DUF431 domain-containing protein (NCU04317) in Neurospora crassa [Q1K721]

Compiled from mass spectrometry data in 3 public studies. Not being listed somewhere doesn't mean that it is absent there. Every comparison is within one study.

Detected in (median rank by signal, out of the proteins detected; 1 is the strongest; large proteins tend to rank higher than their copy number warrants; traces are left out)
• conidia; #950 of 3600 (1 study)
• cultured cells; #1200 of 3200 (2 studies, 1000 to 1300)
• mycelium; #1300 of 3600 (1 study)